Fn3krp – Ketosamine-3-kinase, Mus musculus

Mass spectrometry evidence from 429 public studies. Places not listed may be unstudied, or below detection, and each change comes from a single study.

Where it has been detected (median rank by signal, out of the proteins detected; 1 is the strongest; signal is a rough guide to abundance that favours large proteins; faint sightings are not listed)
lens  #280 of 3100 (2 studies, 240 to 330)
lens fiber cells  #270 of 2300 (1 study)
reticulocytes  #320 of 2000 (1 study)
midbrain  #730 of 5100 (1 study)
cultured hippocampal neurons  #840 of 4400 (1 study)
gonadal adipose tissue  #1100 of 6400 (1 study)
femur  #1200 of 6200 (1 study)
pelvis  #1200 of 6100 (1 study)
glomeruli  #1500 of 9700 (1 study)
forearm bone  #1200 of 6400 (1 study)
large intestine  #1300 of 7300 (1 study)
thoracic aorta  #1500 of 7900 (1 study)
bone marrow  #1500 of 6200 (3 studies, 680 to 1900)
neural retina  #1500 of 6200 (2 studies, 1300 to 1800)
adipose tissue  #1600 of 6500 (1 study)
brainstem  #1400 of 5000 (2 studies, 1200 to 1600)
subcutaneous adipose tissue  #1900 of 8700 (1 study)
cortical neurons  #1800 of 7700 (2 studies, 1400 to 2300)
retina  #1400 of 4500 (11 studies, middle half 1400 to 1600)
sciatic nerve  #1600 of 5500 (6 studies, 1100 to 1800)
ventral tegmental area  #1200 of 3200 (1 study)
visceral adipose tissue  #2000 of 8700 (1 study)
forebrain  #1500 of 4700 (2 studies, 1200 to 1800)
blood plasma  #950 of 1900 (2 studies, 880 to 1000)
corpus callosum  #1600 of 5100 (2 studies, 1500 to 1600)
calvaria  #1500 of 4600 (1 study)
brain  #1600 of 4700 (42 studies, middle half 1200 to 1800)
aorta  #1500 of 4400 (3 studies, 1400 to 2900)
peripheral nerve  #1300 of 2900 (1 study)
thalamus  #2200 of 8800 (1 study)
cortex  #1500 of 4200 (3 studies, 1000 to 2300)
hippocampus  #1500 of 4300 (40 studies, middle half 1300 to 1700)
brain endothelial cells  #1600 of 4300 (5 studies, 1100 to 2500)
dentate gyrus granule cell layer  #1500 of 3700 (1 study)
cerebral cortex  #1700 of 4800 (14 studies, middle half 1400 to 2000)
olfactory bulb  #1500 of 3600 (3 studies, 1200 to 3000)
epididymal white adipose tissue  #1700 of 4800 (5 studies, 1000 to 2400)
spinal cord  #1500 of 3400 (4 studies, 870 to 1800)
hypothalamus  #2000 of 6200 (6 studies, 910 to 2600)
frontal cortex  #1900 of 5400 (2 studies, 1800 to 1900)
kidney glomerulus  #2400 of 8800 (1 study)
spleen  #2100 of 6600 (11 studies, middle half 1500 to 2500)
prefrontal cortex  #2000 of 5600 (4 studies, 1500 to 2900)
striatum  #2000 of 5700 (7 studies, 670 to 3000)
subcutaneous white adipose tissue  #2000 of 6100 (3 studies, 1300 to 3000)
glomerulus  #1900 of 5300 (2 studies, 1500 to 2300)
nucleus accumbens  #2000 of 5400 (1 study)
cerebellum  #1600 of 3500 (12 studies, middle half 1400 to 2000)
podocytes  #2000 of 5500 (2 studies, 1800 to 2200)
cortical astrocytes  #2200 of 6500 (1 study)
neuroblastoma tumor  #2500 of 8200 (2 studies, 1700 to 3400)
brown adipose tissue  #1900 of 4700 (8 studies, middle half 1800 to 2000)
dorsal root ganglion  #2500 of 7900 (3 studies, 2400 to 2700)
microglia  #2200 of 6100 (8 studies, middle half 1700 to 2800)
superior mesenteric artery  #1400 of 2400 (1 study)
RAW264.7 cells  #1500 of 2800 (1 study)
late 1-cell embryo  #2100 of 5200 (2 studies, 1600 to 2600)
right atrium  #2200 of 5500 (2 studies, 2100 to 2200)
kidney  #2200 of 5800 (20 studies, middle half 2000 to 2700)
pancreas  #2500 of 7400 (2 studies, 2300 to 2700)
preCFU-E bone marrow progenitors  #2000 of 4400 (1 study)
hippocampal CA pyramidal cell layer  #1800 of 3800 (1 study)
preMegE bone marrow progenitors  #2000 of 4200 (1 study)
round spermatids  #2400 of 6100 (2 studies, 1800 to 3000)
marginal zone B cells  #2100 of 4900 (1 study)
splenic marginal zone B cells  #2100 of 4900 (1 study)
stomach  #2700 of 7700 (3 studies, 1300 to 3900)
embryo head  #2600 of 7400 (1 study)
ovary  #2600 of 6900 (2 studies, 2500 to 2700)
lung tumor  #2200 of 5000 (2 studies, 1900 to 2500)
lung  #2400 of 5700 (18 studies, middle half 1600 to 2800)
MII oocytes  #2300 of 5200 (2 studies, 2200 to 2300)
left atrium  #2300 of 5300 (2 studies)
dentate gyrus  #2000 of 3800 (2 studies, 990 to 2900)
Purkinje cells  #1600 of 2600 (1 study)
testis  #2700 of 7200 (5 studies, 2100 to 5600)
spinal cord stem cell cultures  #2300 of 4900 (1 study)
oocytes  #2000 of 3900 (3 studies, 2000 to 2200)
forebrain excitatory neurons  #2300 of 4700 (1 study)
muscle  #2000 of 3500 (2 studies, 1700 to 2200)
thymus  #3000 of 7800 (3 studies, 1800 to 3000)
blood myeloid cells  #2600 of 6000 (1 study)
embryonic cerebral cortex  #2700 of 6200 (2 studies, 2300 to 3100)
gastrocnemius muscle  #2300 of 4300 (2 studies, 1900 to 2600)
astrocytes  #2800 of 6800 (2 studies, 1400 to 4300)
pancreatic islets  #2900 of 7200 (4 studies, 2000 to 3700)
preosteoclasts  #2600 of 5600 (1 study)
heart  #2400 of 4800 (16 studies, middle half 1800 to 2900)
C2C12 myotubes  #2100 of 3700 (2 studies, 1700 to 2500)
kidney tubules  #2800 of 6100 (2 studies, 2700 to 2800)
peritoneal macrophages  #2900 of 6800 (1 study)
cortical thymic epithelial cells  #1900 of 2900 (1 study)
soleus muscle  #2500 of 4900 (4 studies, 2300 to 2700)
sublingual gland  #2200 of 3900 (1 study)
cardiomyocytes  #2800 of 5800 (2 studies, 2700 to 2800)
liver  #2700 of 5600 (54 studies, middle half 2100 to 3100)
left ventricle  #2600 of 4900 (4 studies, 2100 to 3300)
heart left ventricle  #2700 of 5000 (3 studies, 2000 to 3400)
paw skin  #3100 of 6900 (2 studies, 3000 to 3200)
glomerular endothelial cells  #2400 of 4000 (1 study)
small cell lung cancer cells  #2900 of 5700 (1 study)
right ventricle  #2700 of 4900 (3 studies, 2100 to 3000)
submandibular gland  #2400 of 3900 (1 study)
spinal cord macrophages  #3500 of 8400 (1 study)
small intestine  #3000 of 6000 (2 studies, 2700 to 3200)
cortical cultures (Mus musculus with Human alphaherpesvirus 1)  #2500 of 4100 (1 study)
gonadal white adipocytes  #3400 of 7600 (1 study)
cultured microglia  #3300 of 7000 (1 study)
tendon  #2400 of 3600 (1 study)
mesangial cells  #2300 of 3500 (1 study)
liver sinusoidal endothelial cells  #3200 of 6500 (1 study)
full-grown oocytes  #2300 of 3400 (1 study)
quadriceps muscle  #2700 of 4700 (2 studies, 2700 to 2800)
spermatogonia  #3100 of 5900 (2 studies, 2800 to 3300)
alveolar type 2 cells  #2400 of 3700 (1 study)
spleen T cells  #2300 of 3300 (1 study)
cortical cultures  #2600 of 4200 (1 study)
hippocampal neurons  #3500 of 7300 (2 studies, 2900 to 4100)
spermatocytes  #3400 of 7000 (1 study)
CD4+ T cells  #3400 of 7100 (6 studies, 2600 to 5000)
cortico-hippocampal neurons  #2500 of 3800 (1 study)
spinal cord neural stem cells  #3000 of 5400 (1 study)
peritoneal mast cells  #2800 of 4700 (1 study)
LM3 cells  #3100 of 5800 (1 study)
cecum  #2700 of 4200 (1 study)
skeletal muscle  #3000 of 5100 (4 studies, 1600 to 4100)
NSC-34 cells  #3400 of 6300 (1 study)
NIH-3T3 cells  #3300 of 6200 (4 studies, 3100 to 4600)
embryonic stem cells  #3400 of 6400 (9 studies, middle half 2500 to 4200)
hepatocytes  #3700 of 7700 (2 studies, 3300 to 4200)
calvarial osteoblasts  #3000 of 4800 (1 study)
gastruloids  #3100 of 5000 (1 study)
intestine  #3900 of 8000 (1 study)
mIMCD3 cells  #3200 of 5400 (1 study)
lung fibroblasts  #3700 of 7100 (1 study)
pancreatic epithelial cells  #3200 of 5400 (1 study)
Neuro-2a cells  #3800 of 7200 (2 studies, 2800 to 4800)
primary neurons  #4300 of 9200 (1 study)
hippocampal graft (Homo sapiens with Mus musculus)  #3900 of 7600 (1 study)
N9 microglia  #3600 of 6300 (1 study)
muscle stem cells  #3500 of 5900 (2 studies, 2900 to 4100)
bone marrow-derived macrophages  #3700 of 6400 (4 studies, 3200 to 5100)
C2C12 cells  #3600 of 6100 (2 studies, 2700 to 4500)
pancreatic cancer cells  #3900 of 7100 (1 study)
MH22a cells  #3700 of 6300 (1 study)
pluripotent stem cells  #3900 of 7000 (1 study)
pericytes  #3300 of 5000 (1 study)
diaphragm  #3700 of 6100 (1 study)
ML-1 cells  #4000 of 7100 (1 study)
colon (Mus musculus with Citrobacter rodentium)  #3300 of 4700 (1 study)
colon  #4400 of 8200 (4 studies, 1800 to 4800)
spleen B cells  #3800 of 5900 (2 studies, 3500 to 4100)
head  #3800 of 5800 (1 study)
blood progenitor cells  #4500 of 8300 (1 study)
primary myoblasts  #3900 of 6000 (1 study)
posterior presomitic mesoderm  #4300 of 7400 (1 study)
splenic red pulp macrophages  #4100 of 6400 (1 study)
B cells  #4200 of 6800 (2 studies, 3300 to 5100)
B16-F10 cells  #4400 of 7400 (1 study)
Hepa 1-6 cells  #4600 of 7800 (1 study)
colon epithelial cells  #4600 of 7700 (1 study)
embryonic fibroblasts  #4300 of 6900 (9 studies, middle half 4000 to 4700)
BV-2 cells  #4800 of 8100 (1 study)
anterior presomitic mesoderm  #4600 of 7500 (1 study)
hepatoma cells  #4900 of 8600 (1 study)
mast cells  #4300 of 6600 (1 study)
somites  #4600 of 7500 (1 study)
γδT17 cells  #4200 of 6100 (1 study)
CD8+ T cells  #4500 of 6900 (6 studies, 2900 to 4700)
IMG microglial cells  #5500 of 8100 (1 study)

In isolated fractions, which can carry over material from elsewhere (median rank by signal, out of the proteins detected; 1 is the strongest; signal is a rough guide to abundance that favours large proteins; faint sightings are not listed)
liver, membranes  #240 of 3500 (1 study)
lens, membranes  #95 of 330 (1 study)
blood plasma, extracellular vesicles  #280 of 1500 (1 study)
brain microvessels, microvascular fragments  #1300 of 9100 (1 study)
hippocampus, cytosol  #1200 of 7800 (1 study)
cerebral cortex, cytosol  #1400 of 8200 (1 study)
brain and spinal cord, myelin  #1100 of 4400 (1 study)
kidney, nuclear extract  #1600 of 7200 (1 study)
cerebral cortex, synaptosomes  #1700 of 8100 (1 study)
bone marrow, cytoplasm  #1800 of 7300 (1 study)
lung, nuclear extract  #1800 of 7400 (1 study)
hippocampus, synaptosomes  #1900 of 8100 (1 study)
heart left ventricle, soluble fraction  #1600 of 5500 (1 study)
cerebral cortex, synaptoneurosomes  #2200 of 8600 (1 study)
embryonic stem cells, chromatin  #2300 of 7900 (1 study)

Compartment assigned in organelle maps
cytosol  kidney
cytoplasm  liver

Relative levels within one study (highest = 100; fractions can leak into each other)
podocytes 100, glomerular endothelial cells 50, mesangial cells 48
brain 100, liver 76, kidney 58
late 1-cell embryo 100, MII oocytes 71, late 2-cell embryo 44, 4-cell embryo 30, down to morula 7
microglia 100, cultured microglia 25, BV-2 cells 11
brain 100, spleen 76, lung 76, bone marrow 73, down to liver 14
sciatic nerve 100, dorsal spinal cord 96, dorsal root ganglion 46, paw skin 28
fractions of neural stem cells: cytosol 100, whole 50, nucleus 14
frontal cortex 100, tectum 92, hippocampus 87, cerebellum 85, down to olfactory bulb 46

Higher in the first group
5 days after Trypanosoma brucei brucei infection vs before infection, in haptoglobin-knockout mice [blood plasma of haptoglobin-knockout mice]: 3.1x (n=4)
4 weeks vs 1 week of age [brain of C57BL/6J mice]: 2.4x (n=9)
Ant2 knockout vs wild type [CD8 T cells from spleen of mice]: quantified only in Ant2 knockout (n=5)
insulin glargine vs vehicle, in Atm knockout [cerebellum of adult mice]: 1.5x (n=3)
Clpp knockout plus Lonp1 knockdown vs control [immortalized mouse embryonic fibroblasts]: quantified only in CLPP KO + LONP1 KD (n=3)
Lonp1 siRNA knockdown vs non-targeting siRNA, both in Clpp knockout cells [immortalized mouse embryonic fibroblasts]: quantified only in CLPP KO + LONP1 KD (n=3)
96 h vs 0 h [mouse embryonic stem cell-derived gastruloids]: 1.6x (n=3)
30% caloric restriction vs ad libitum feeding, both with vehicle [kidney of adult male C57Bl6 mice]: 1.8x (n=5)
postnatal day 1 vs embryonic day 15.5, wild type [whole lenses of postnatal day 1 C57BL/6J mice vs whole lenses of embryonic day 15.5 C57BL/6J mice]: 1.8x (n=3)
NPLC0393 vs no NPLC0393, both with CCl4 [liver of male C57BL/6 mice]: 1.5x (n=3)
4 weeks vs 1 week of age [liver of C57BL/6J mice]: 1.6x (n=10)

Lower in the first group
LPS + IL-4 stimulation vs naive [primary B cells from mouse lymph nodes, activated in culture]: 2.7x (n=3)
activated vs naive [primary B cells from mouse lymph nodes]: 3.7x (n=3)
LPS and IL-4 (24 h) vs naive [CD19+ B cells sorted from lymph nodes of adult C57BL/6 mice]: 2x (n=3)
anti-CD40 (40 h) vs naive [B cells purified from lymph nodes of adult C57BL/6 mice]: 2.1x (n=3)
anti-CD40 + IL-4 (40 h) vs naive [B cells purified from lymph nodes of adult C57BL/6 mice]: 3.5x (n=3)
anti-IgM (40 h) vs naive [B cells purified from lymph nodes of adult C57BL/6 mice]: 3.7x (n=3)
anti-IgM + anti-CD40 (40 h) vs naive [B cells purified from lymph nodes of adult C57BL/6 mice]: 4.6x (n=3); this study has 2 more such comparisons
Compound 27 Elovl1 inhibitor (5 days) vs vehicle [cytoplasmic fraction of bone marrow cells from INR leukemic mice co-cultured with bone marrow endothelial cells]: 1.6x (n=3)
Compound 27 Elovl1 inhibitor (7 days) vs vehicle [membrane fraction of bone marrow cells from INR leukemic mice co-cultured with bone marrow endothelial cells]: 1.6x (n=3)
high-fat diet vs normal chow diet [interscapular brown adipose tissue of mice]: 1.3x (n=4)
DSS colitis day 10 vs healthy [decellularized extracellular matrix of colon from mice]: 3.9x (n=5)
CYLD-deficient vs wild-type, day 3 of reprogramming [mouse embryonic fibroblasts and early iPSC colonies during reprogramming with Yamanaka factors]: 1.9x (n=3)
untreated culture for 12 h vs 0 h [cultured early preimplantation embryos of mice]: 2.1x (n=2)
48 h of epiblast-like cell induction vs untreated [mouse embryonic stem cells (E14TG2a) differentiated towards epiblast-like cells]: 2.4x (n=4)
heterozygous Chchd10 mutant knock-in vs wild type [heart tissue of mice]: 1.3x (n=4)
cardiac-specific Cox10 knockout vs wild type [heart of young mice]: 1.3x (n=5)
high-fat diet-induced obesity vs chow-fed control [inguinal white adipose tissue of adult male C57BL/6J mice]: 1.5x (n=5)
wild-type Citrobacter rodentium infection vs uninfected [intestinal epithelial cells isolated from the colon of mice]: 2x (n=2)
late 2-cell embryo vs late 1-cell embryo [mouse oocytes and preimplantation embryos]: 2.3x (n=3)
CCl4 vs olive oil control [liver of male C57BL/6 mice]: 1.3x (n=3)
IL-4 and IL-33 vs untreated [cultured primary mouse mast cells]: 1.6x (n=4)
IgE, IL-4 and IL-33 vs untreated [cultured primary mouse mast cells]: 1.7x (n=4)
osmotic stress (sucrose 450 mosm/L, 24 h) vs control medium, both mock transfected [mouse embryonic fibroblast (MEF) cells]: 2.3x (n=5)
osmotic stress (sucrose 450 mosm/L, 24 h) vs control medium, both Bpgm knockdown [mouse embryonic fibroblast (MEF) cells]: 2.6x (n=5)
morula vs 8-cell embryo [mouse oocytes and preimplantation embryos]: 3.1x (n=3)
postnatal day 15 vs day 10 [oocytes isolated from mouse ovaries]: 1.5x (n=6)
NHWD870 (4 mg/kg, 3 weeks) vs untreated [testis of six-week-old male C57 mice]: 1.4x (n=3)

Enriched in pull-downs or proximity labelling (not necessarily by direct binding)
PSD95 turboID vs cytosolic turboID [streptavidin pull-downs of biotinylated proteins from mouse cortical neurons]: 2.2x (n=2)
Homer1 turboID vs cytosolic turboID [streptavidin pull-downs of biotinylated proteins from mouse cortical neurons]: 2.7x (n=2)
BMAL1 pull-down vs IgG control, with benzonase [benzonase-treated chromatin immunoprecipitates from formaldehyde-crosslinked liver of C57BL/6N mice]: quantified only in BMAL1 (n=4)

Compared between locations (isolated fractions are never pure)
cTECs vs mTECs [Mus musculus]: 1.3x higher (n=3)
dorsal spinal cord vs dorsal root ganglia [Mus musculus]: 2.1x higher (n=6)
kidney vs brain [Mus musculus]: 1.8x lower (n=2)
kidney vs liver, ZT4 [Mus musculus nuclear extract]: 3x higher (n=3)
kidney vs liver, ZT7 [Mus musculus nuclear extract]: 2.5x higher (n=3)
liver vs brain [Mus musculus]: 1.3x lower (n=2)
lung vs kidney [Mus musculus]: 1.5x higher (n=3)
lung vs liver, ZT7 [Mus musculus nuclear extract]: 3.4x higher (n=3)
nucleus vs whole cell input [mouse neural stem cells]: 3.5x lower (n=4)
nucleus vs cytosol [mouse neural stem cells]: 7.3x lower (n=4)
sorted mast cells vs total peritoneal exudate cells [Mus musculus]: 3.1x higher (n=6)
podocytes vs endothelial cells [Mus musculus]: 1.9x higher (n=5)